# SNRPD2 (Small nuclear ribonucleoprotein Sm D2) in Homo sapiens [P62316] (entries 1 to 281 of 1124)

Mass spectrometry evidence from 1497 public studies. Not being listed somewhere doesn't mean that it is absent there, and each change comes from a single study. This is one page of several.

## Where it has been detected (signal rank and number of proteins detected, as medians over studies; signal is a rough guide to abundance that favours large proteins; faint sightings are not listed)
  HEK293T cells (Homo sapiens with Severe acute respiratory syndrome coronavirus 2): rank 77 of 5200 (1 study)
  IMR-90 cells: rank 110 of 7500 (1 study)
  KCNR cells: rank 120 of 8700 (1 study)
  Mast97 cells: rank 120 of 8700 (1 study)
  MAST109 cells: rank 120 of 8700 (1 study)
  mobilized peripheral blood CD34+ cells: rank 130 of 8300 (1 study)
  skin tumor: rank 120 of 6500 (1 study)
  imBMEP-A cells: rank 89 of 3500 (1 study)
  SEM cells: rank 150 of 8100 (1 study)
  teratoma: rank 100 of 3400 (1 study)
  intermediate monocytes: rank 120 of 4100 (1 study)
  leukemic stem/progenitor cells: rank 170 of 7800 (1 study)
  ventricular zone: rank 97 of 2600 (1 study)
  cortical plate: rank 97 of 2600 (1 study)
  hematopoietic stem cells: rank 110 of 3500 (1 study)
  MEG-01 cells: rank 170 of 7300 (2 studies, 140 to 190)
  NCI-H23 cells: rank 140 of 5400 (2 studies, 120 to 170)
  NBL-S cells: rank 140 of 3900 (1 study)
  colorectal cancer organoids: rank 180 of 6200 (3 studies, 170 to 560)
  BLM cells: rank 200 of 7700 (1 study)
  HEK293 Flp-In cells: rank 210 of 8400 (1 study)
  KM12C cells: rank 200 of 6800 (1 study)
  HSC-6 cells: rank 140 of 3200 (1 study)
  SK-MEL-147 cells: rank 210 of 8000 (1 study)
  CD8+ CAR-T cells: rank 190 of 6400 (1 study)
  A2780 cells: rank 190 of 6100 (4 studies, 180 to 350)
  trophectoderm-like cells: rank 230 of 8600 (1 study)
  iPSC-derived dopaminergic neurons: rank 240 of 8800 (1 study)
  LP-1 cells: rank 230 of 8100 (1 study)
  OPM-2 cells: rank 230 of 8100 (1 study)
  Flp-In 293 cells: rank 230 of 7700 (1 study)
  HMy2.C1R cells: rank 240 of 7700 (1 study)
  Flp-In T-REx 293 cells: rank 260 of 8300 (1 study)
  A431 cells: rank 220 of 6200 (4 studies, 140 to 670)
  KM12SM cells: rank 230 of 6700 (1 study)
  MFM223 and MDA-MB-231 cells: rank 240 of 6900 (1 study)
  hESC-derived organoids: rank 240 of 7200 (1 study)
  LS180 cells: rank 300 of 11000 (1 study)
  SW1463 cells: rank 270 of 8600 (1 study)
  1411H cells: rank 130 of 2100 (1 study)
  CD4+ CAR-T cells: rank 220 of 5100 (1 study)
  mammary xenograft tumor (Homo sapiens with Mus musculus): rank 280 of 8100 (1 study)
  293T cells (Homo sapiens with Severe acute respiratory syndrome coronavirus 2): rank 270 of 7600 (1 study)
  JHOC-5 cells: rank 270 of 6900 (2 studies, 250 to 280)
  Jurkat cells: rank 230 of 5000 (20 studies, middle half 150 to 290)
  IGROV1 cells: rank 240 of 5200 (1 study)
  HT-1080 cells: rank 230 of 5000 (5 studies, 210 to 620)
  neural stem cells: rank 300 of 8400 (2 studies, 280 to 320)
  NLF cells: rank 200 of 3600 (1 study)
  thymus: rank 190 of 3100 (1 study)
  SK-MEL-239 cells: rank 240 of 4700 (1 study)
  lung microvascular endothelial cells: rank 240 of 4600 (1 study)
  differentiated SH-SY5Y cells: rank 130 of 1300 (1 study)
  SUP-T1 cells: rank 180 of 2700 (2 studies, 170 to 200)
  gastric cancer cell lines: rank 300 of 7500 (1 study)
  EA.hy926 cells: rank 310 of 7900 (2 studies, 200 to 420)
  MV4-11 cells: rank 280 of 6300 (6 studies, 210 to 480)
  NCI-H2030 cells: rank 270 of 5600 (2 studies, 250 to 290)
  BE(2)-C cells: rank 270 of 5400 (2 studies, 240 to 300)
  SH-SY5Y cells: rank 300 of 7100 (16 studies, middle half 180 to 380)
  DAOY cells: rank 280 of 5900 (2 studies, 230 to 340)
  RD cells: rank 320 of 7700 (2 studies, 290 to 360)
  1321N1 cells: rank 390 of 11000 (1 study)
  HPB-ALL cells: rank 210 of 3200 (1 study)
  prostate cancer cells: rank 340 of 8400 (2 studies, 330 to 360)
  SK-N-BE(2)-C cells: rank 260 of 4700 (1 study)
  OV231 cells: rank 320 of 7200 (1 study)
  K562 cells: rank 290 of 5800 (23 studies, middle half 260 to 480)
  Merkel cell carcinoma xenograft tumor (Homo sapiens with Mus musculus): rank 390 of 11000 (1 study)
  HAP1 cells: rank 330 of 7000 (12 studies, middle half 250 to 630)
  OMM2.3 cells: rank 220 of 3300 (1 study)
  iPSC-derived cardiomyocyte differentiation culture: rank 260 of 4400 (1 study)
  melanoma: rank 340 of 7300 (3 studies, 220 to 1100)
  Burkitt lymphoma tumor: rank 280 of 4900 (1 study)
  HMEC-1 cells: rank 230 of 3300 (1 study)
  SW480 cells: rank 320 of 6500 (9 studies, middle half 250 to 440)
  lymphoma cell lines: rank 380 of 9100 (1 study)
  LPS141 cells: rank 330 of 6600 (1 study)
  DU145 cells: rank 320 of 6200 (2 studies, 270 to 380)
  AML blasts: rank 310 of 5800 (2 studies, 230 to 390)
  SCC-25 cells: rank 230 of 3300 (1 study)
  PSN1 cells: rank 390 of 8900 (1 study)
  tumor pericytes: rank 310 of 5600 (1 study)
  ES-2 cells: rank 290 of 4800 (1 study)
  QBI-293 cells: rank 350 of 7000 (1 study)
  BEAS-2B cells: rank 210 of 2500 (3 studies, 190 to 220)
  HepG2 cells: rank 320 of 5800 (21 studies, middle half 250 to 580)
  JeKo-1 cells: rank 310 of 5500 (1 study)
  OVSAHO cells: rank 300 of 5000 (1 study)
  pluripotent stem cells: rank 320 of 5600 (1 study)
  frontal lobe: rank 230 of 3000 (1 study)
  SW620 cells: rank 310 of 5000 (6 studies, 210 to 690)
  medulloblastoma tumor: rank 390 of 8300 (1 study)
  T cells: rank 260 of 3700 (7 studies, 150 to 1100)
  HEK293A cells: rank 290 of 4400 (1 study)
  pancreatic cancer cells: rank 340 of 6300 (3 studies, 220 to 400)
  iPSC-derived podocytes: rank 260 of 3400 (1 study)
  KMS-34 cells: rank 300 of 4700 (1 study)
  HT-29 cells: rank 380 of 7100 (6 studies, 150 to 1500)
  induced pluripotent stem cells: rank 370 of 7000 (20 studies, middle half 260 to 490)
  LUHMES cells: rank 310 of 4700 (2 studies, 200 to 420)
  Calu-3 cells: rank 390 of 7400 (2 studies, 380 to 390)
  KURAMOCHI cells: rank 320 of 5100 (1 study)
  neural progenitor cells: rank 310 of 4700 (4 studies, 93 to 560)
  kidney tubules: rank 320 of 5000 (1 study)
  HL-60 cells: rank 300 of 4600 (6 studies, 77 to 600)
  293T cells: rank 330 of 5400 (2 studies, 280 to 380)
  SK-N-BE(2) cells: rank 370 of 6600 (2 studies, 340 to 390)
  OCI-AML3 cells: rank 300 of 4300 (3 studies, 240 to 510)
  SK-MEL-2 cells: rank 370 of 6600 (1 study)
  kidney organoids: rank 280 of 3800 (2 studies, 260 to 300)
  HEK293 cells: rank 330 of 5300 (54 studies, middle half 230 to 450)
  SK-OV-3 cells: rank 270 of 3400 (6 studies, 80 to 840)
  endothelial colony forming cells: rank 420 of 8300 (1 study)
  ChiPS4 cells: rank 290 of 3900 (1 study)
  memory T cells: rank 340 of 5500 (1 study)
  T-ALL cells: rank 320 of 4800 (2 studies, 39 to 610)
  T-REx-293 cells: rank 390 of 7100 (2 studies, 140 to 640)
  CD4+ T cells: rank 340 of 5200 (4 studies, 100 to 570)
  amniotic fluid cells: rank 250 of 2700 (1 study)
  AML cells: rank 360 of 5800 (4 studies, 140 to 500)
  H441 cells: rank 420 of 7600 (3 studies, 230 to 660)
  peripheral blood leukemia cells: rank 360 of 5600 (3 studies, 320 to 550)
  MIA PaCa-2 cells: rank 350 of 5100 (13 studies, middle half 280 to 660)
  Huh7 cells: rank 400 of 6900 (13 studies, middle half 240 to 710)
  VCaP cells: rank 390 of 6300 (2 studies, 380 to 390)
  CCRF-CEM cells: rank 290 of 3600 (1 study)
  brain endothelial cells: rank 450 of 8500 (1 study)
  kidney endothelial cells: rank 450 of 8500 (1 study)
  HD-MB03 cells: rank 320 of 4300 (2 studies, 220 to 420)
  bone marrow: rank 310 of 3800 (2 studies, 290 to 320)
  medulloblastoma: rank 440 of 7700 (2 studies, 380 to 500)
  BT40 cells: rank 340 of 4600 (1 study)
  A375 cells: rank 370 of 5600 (16 studies, middle half 230 to 490)
  Hep3B2.1-7 cells: rank 410 of 6600 (1 study)
  HEL92.1.7 cells: rank 380 of 5800 (1 study)
  NIH:OVCAR-3 cells: rank 350 of 4900 (1 study)
  RPMI-8226 cells: rank 350 of 4900 (3 studies, 300 to 400)
  lung endothelial cells: rank 470 of 8500 (1 study)
  LOUCY cells: rank 310 of 3600 (1 study)
  Purkinje cells: rank 300 of 3400 (1 study)
  neural stem cell spheroids: rank 260 of 2600 (1 study)
  OVCAR-3 cells: rank 440 of 7300 (3 studies, 370 to 770)
  OCI-AML2 cells: rank 370 of 5200 (2 studies, 230 to 510)
  SK-HEP-1 cells: rank 310 of 3600 (1 study)
  C1R cells: rank 240 of 2200 (1 study)
  HEK293T cells: rank 360 of 5100 (48 studies, middle half 280 to 500)
  induced regulatory T cells: rank 300 of 3500 (1 study)
  lung adenocarcinoma cells: rank 430 of 7100 (2 studies, 280 to 590)
  RS4;11 cells: rank 390 of 5800 (1 study)
  P12-ICHIKAWA cells: rank 300 of 3300 (1 study)
  NCI-H660 cells: rank 500 of 9500 (1 study)
  Huh7 xenograft tumor (Homo sapiens with Mus musculus): rank 340 of 4400 (1 study)
  PLB-985 cells: rank 400 of 5900 (1 study)
  spleen: rank 300 of 3200 (1 study)
  ME-1 cells: rank 400 of 5800 (1 study)
  H460 cells: rank 360 of 4800 (2 studies, 350 to 370)
  CaOV3 cells: rank 370 of 5000 (1 study)
  UT-7 cells: rank 400 of 5900 (1 study)
  H1299 cells: rank 450 of 7300 (3 studies, 210 to 970)
  PEER cells: rank 310 of 3400 (1 study)
  stratum corneum: rank 320 of 3500 (1 study)
  MOLM-13 cells: rank 370 of 4800 (4 studies, 100 to 1100)
  activated CD4+ T cells: rank 310 of 3400 (1 study)
  Panc-1 cells: rank 390 of 5300 (9 studies, middle half 380 to 430)
  CD4+CCR6+ T cells: rank 380 of 5000 (1 study)
  HK-2 cells: rank 360 of 4600 (2 studies, 240 to 490)
  SUM159PT cells: rank 400 of 5600 (6 studies, 190 to 1700)
  CD34+ hematopoietic stem/progenitor cells: rank 460 of 7000 (1 study)
  HSMM-C3 cells: rank 350 of 4100 (1 study)
  VL-17A cells: rank 430 of 6100 (1 study)
  SUIT-2 cells: rank 260 of 2300 (2 studies)
  cultured cancer cells: rank 500 of 8300 (1 study)
  RCC4 cells: rank 440 of 6300 (1 study)
  HaCaT cells (Homo sapiens with Human alphaherpesvirus 1): rank 420 of 5800 (1 study)
  KYSE-270 cells: rank 500 of 8300 (1 study)
  CD34+ bone marrow cells: rank 360 of 4100 (1 study)
  SIG-M5 cells: rank 430 of 5800 (1 study)
  colorectal adenoma: rank 410 of 5200 (2 studies, 340 to 480)
  iPSC-derived neural stem cells: rank 220 of 1500 (1 study)
  LS174T cells: rank 390 of 4700 (2 studies, 360 to 410)
  SK-N-SH cells (Homo sapiens with West Nile virus): rank 320 of 3200 (1 study)
  bone marrow plasma cells: rank 400 of 4900 (2 studies, 340 to 460)
  transplanted colon organoids: rank 390 of 4700 (1 study)
  glioma stem cells: rank 480 of 7000 (3 studies, 320 to 870)
  NT2 cells: rank 450 of 6100 (2 studies, 360 to 540)
  naive T cells: rank 420 of 5400 (1 study)
  embryonic stem cells: rank 490 of 7100 (6 studies, 71 to 1100)
  melanoma tumor: rank 300 of 2700 (1 study)
  AC16 cells: rank 470 of 6500 (2 studies, 370 to 560)
  mammary epithelial and breast cancer cell lines: rank 380 of 4300 (1 study)
  iPS cells: rank 340 of 3400 (5 studies, 150 to 420)
  MCF7 cells: rank 380 of 4200 (37 studies, middle half 280 to 520)
  SK-N-SH cells: rank 340 of 3300 (1 study)
  HSB-2 cells: rank 340 of 3300 (1 study)
  PL-21 cells: rank 440 of 5700 (1 study)
  Huh7 cells (Homo sapiens with Severe acute respiratory syndrome coronavirus 2): rank 450 of 5900 (2 studies, 340 to 560)
  SK-N-SH cells (Homo sapiens with Japanese encephalitis virus): rank 330 of 3200 (1 study)
  liver endothelial cells: rank 540 of 8400 (1 study)
  Ramos cells: rank 400 of 4500 (5 studies, 270 to 1100)
  CuFi-5 cells: rank 360 of 3700 (1 study)
  LGG275 astrocytoma cells: rank 430 of 5300 (1 study)
  umbilical cord blood: rank 280 of 2200 (1 study)
  BJ-5ta cells: rank 480 of 6400 (1 study)
  RKO cells: rank 430 of 5200 (9 studies, middle half 250 to 540)
  MKL-1 cells (Homo sapiens with Merkel cell polyomavirus): rank 380 of 3900 (1 study)
  T2 cells: rank 410 of 4700 (1 study)
  KARPAS-45 cells: rank 350 of 3400 (1 study)
  NB1 cells: rank 550 of 8300 (2 studies, 260 to 840)
  Kasumi-1 cells: rank 400 of 4500 (3 studies, 170 to 580)
  HCT116 cells: rank 430 of 5100 (34 studies, middle half 340 to 530)
  gastric tumor tissue immune cells: rank 240 of 1600 (1 study)
  SCaBER cells: rank 440 of 5400 (1 study)
  A549 cells (Homo sapiens with Influenza A virus): rank 510 of 7100 (4 studies, 230 to 830)
  Huh1 cells: rank 460 of 5900 (2 studies, 160 to 770)
  TEX cells: rank 500 of 6800 (1 study)
  DKFZ-BT40 cells: rank 460 of 5600 (1 study)
  colon organoids: rank 350 of 3300 (3 studies, 250 to 1300)
  H1792 cells: rank 330 of 2900 (1 study)
  HPNE cells: rank 430 of 4900 (1 study)
  OVCAR-8 cells: rank 480 of 6000 (3 studies, 390 to 550)
  SW48 cells: rank 360 of 3400 (1 study)
  astrocytes: rank 390 of 4000 (3 studies, 380 to 990)
  RH36 cells: rank 400 of 4300 (1 study)
  epidermal keratinocytes: rank 360 of 3400 (2 studies)
  HUVEC: rank 480 of 6000 (7 studies, 320 to 1100)
  iPSC-derived neural stem cells (Homo sapiens with Dengue virus): rank 240 of 1500 (1 study)
  ALL-SIL cells: rank 360 of 3300 (1 study)
  MDA-MB-436 cells: rank 250 of 1600 (1 study)
  KG-1a cells: rank 480 of 6000 (1 study)
  OCI cells: rank 330 of 2900 (1 study)
  iPSC-derived midbrain dopaminergic neurons: rank 510 of 6800 (2 studies, 160 to 870)
  HCCLM3 cells: rank 480 of 5800 (1 study)
  skin organoid epidermis: rank 530 of 7100 (1 study)
  exocrine pancreas: rank 480 of 5800 (2 studies, 470 to 480)
  SD-1 cells: rank 480 of 5700 (1 study)
  HEL cells: rank 470 of 5500 (1 study)
  SET-2 cells: rank 490 of 5900 (1 study)
  colon cancer cells: rank 500 of 6100 (1 study)
  EOL-1 cells: rank 490 of 5900 (1 study)
  blood outgrowth endothelial cells: rank 580 of 8300 (1 study)
  A1847 cells: rank 430 of 4400 (1 study)
  MDA-MB-415 cells: rank 410 of 4000 (1 study)
  blastocyst: rank 490 of 5800 (1 study)
  2102Ep cells: rank 370 of 3200 (1 study)
  BT-474 cells: rank 500 of 5800 (4 studies, 350 to 1900)
  MOLT-16 cells: rank 380 of 3400 (1 study)
  SNU-387 cells: rank 520 of 6300 (2 studies, 200 to 840)
  MM.1S cells: rank 490 of 5600 (8 studies, middle half 370 to 570)
  bone marrow leukemic blasts: rank 310 of 2200 (1 study)
  KG-1 cells: rank 510 of 6000 (1 study)
  cardiac endothelial cells: rank 610 of 8400 (1 study)
  D283 Med cells: rank 650 of 9600 (1 study)
  SeAx cells: rank 400 of 3500 (1 study)
  LX-2 cells: rank 570 of 7300 (2 studies, 330 to 820)
  brain organoids (Homo sapiens with Oropouche virus): rank 490 of 5200 (1 study)
  WaGa cells (Homo sapiens with Merkel cell polyomavirus): rank 440 of 4200 (1 study)
  induced neurons: rank 520 of 5900 (5 studies, 340 to 1600)
  LS1034 cells: rank 600 of 7900 (1 study)
  OCI-AML5 cells: rank 520 of 5900 (1 study)
  MCF10A cells: rank 400 of 3400 (11 studies, middle half 350 to 450)
  THP-1 macrophages: rank 430 of 4000 (10 studies, middle half 380 to 620)
  giant cell tumor of bone cells: rank 570 of 7000 (1 study)
  Ishikawa cells: rank 500 of 5400 (2 studies, 490 to 510)
  LNCaP cells: rank 480 of 5000 (8 studies, middle half 430 to 680)
  Caco-2 cells (Homo sapiens with Severe acute respiratory syndrome coronavirus 2): rank 490 of 5100 (4 studies, 470 to 760)
  osteosarcoma cells: rank 580 of 7100 (1 study)
  brain microvascular endothelial cells: rank 480 of 4900 (5 studies, 370 to 520)
  Huh7 cells (Homo sapiens with Dengue virus): rank 290 of 1800 (1 study)
  peripheral blood AML blasts: rank 510 of 5500 (1 study)
  MM6 cells: rank 530 of 5900 (1 study)
  SKOV3-IP1 cells: rank 550 of 6300 (1 study)
  T24 cells: rank 460 of 4400 (4 studies, 10 to 650)
  BxPC-3 cells: rank 340 of 2400 (1 study)
  SK-N-BE(2) cells (Homo sapiens with Human alphaherpesvirus 3): rank 520 of 5600 (1 study)
  proximal tubular epithelial cells: rank 550 of 6400 (1 study)
  HPAC cells: rank 340 of 2400 (3 studies, 330 to 960)
  SF188 cells: rank 370 of 2800 (1 study)
  CHLA-266 cells: rank 370 of 2700 (1 study)
  DKFZ-BT66 cells: rank 530 of 5700 (1 study)
  iPSC-derived neural stem cells (Homo sapiens with Zika virus): rank 270 of 1500 (1 study)